**Danio rerio ndufv2, NADH dehydrogenase [ubiquinone] flavoprotein 2, mitochondrial [Q6PBX8]**

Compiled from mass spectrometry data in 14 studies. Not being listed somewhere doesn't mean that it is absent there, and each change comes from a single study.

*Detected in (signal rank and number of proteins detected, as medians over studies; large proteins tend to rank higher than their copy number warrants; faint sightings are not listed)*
• ventricle | rank 290 of 5000 (1 study)
• atrium | rank 340 of 5300 (1 study)
• heart | rank 260 of 1200 (1 study)
• sperm | rank 520 of 4700 (1 study)
• heart atrium | rank 260 of 830 (1 study)
• heart ventricle | rank 190 of 440 (1 study)
• endothelial cells | rank 500 of 2000 (1 study)
• liver | rank 930 of 5200 (1 study)
• PAC2 cells | rank 1100 of 6400 (1 study)
• embryo | rank 760 of 2700 (2 studies, 310 to 1200)
• tectum and habenula | rank 500 of 720 (1 study)
• larval trunk | rank 1700 of 5700 (1 study)
• eye | rank 1800 of 2700 (1 study)

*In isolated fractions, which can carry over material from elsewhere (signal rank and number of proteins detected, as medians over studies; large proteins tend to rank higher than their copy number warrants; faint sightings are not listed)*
• skeletal muscle, mitochondria | rank 260 of 1100 (1 study)

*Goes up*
• day 14 (stationary phase) vs day 8 (exponential phase), in zebrafish PAC2 embryonic cell line cultured cells: 1.6× (n=4)